## Pseudomonas aeruginosa TIGR02281 family clan AA aspartic protease (PA14_11490)

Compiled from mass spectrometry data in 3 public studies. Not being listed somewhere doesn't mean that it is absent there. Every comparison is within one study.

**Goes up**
  nutrient-replete growth vs 48 h nitrogen starvation [Pseudomonas aeruginosa UCBPP-PA14 cells in MOPS minimal medium]: 3.1× (n=4)

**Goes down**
  10 µM calprotectin vs untreated [Pseudomonas aeruginosa PA14 cells grown in metal-replete chemically defined medium]: 2.5× (n=5)
  24 h carbon starvation (after nitrogen starvation) vs 48 h nitrogen starvation [Pseudomonas aeruginosa UCBPP-PA14 cells in MOPS minimal medium]: 2× (n=4)
  10 h vs 1 h of growth [Pseudomonas aeruginosa PA14 liquid cultures]: 1.6× (n=4)